Glucosylceramides and galactosylceramides in untreated wild-type human HAP1 cells

Untreated parental human HAP1 cells, a near-haploid line derived from chronic myeloid leukaemia cells, were extracted whole and measured with a targeted hydrophilic-interaction LC-MS/MS panel for hexosylceramides and hexosylsphingosines. The chromatography separates glucose-linked from galactose-linked species. Glucosylceramide and glucosylsphingosine are the substrates of lysosomal β-glucocerebrosidase (GCase), the enzyme whose deficiency causes Gaucher disease and raises Parkinson's disease risk.

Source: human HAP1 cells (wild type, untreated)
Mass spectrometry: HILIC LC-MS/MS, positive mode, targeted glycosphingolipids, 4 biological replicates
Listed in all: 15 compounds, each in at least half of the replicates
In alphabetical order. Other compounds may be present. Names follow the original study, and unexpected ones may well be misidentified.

Galactosylsphingosine
GalCer 18:1;O2/22:1
GalCer 18:1;O2/24:1
GalCer 18:2;O2/22:0
GlcCer 18:1;O2/18:0
GlcCer 18:1;O2/20:0
GlcCer 18:1;O2/22:0
GlcCer 18:1;O2/22:1
GlcCer 18:1;O2/24:0
GlcCer 18:1;O2/24:1
GlcCer 18:2;O2/18:0
GlcCer 18:2;O2/20:0
GlcCer 18:2;O2/22:0
Glucosylsphingosine
HexCer 18:1;O2/16:0

Most detected species are glucosylceramides carrying 18- to 24-carbon acyl chains on a d18:1 or d18:2 sphingoid base. Only a few galactosylceramides were detected, as expected for a non-neural, non-myelinating cell line.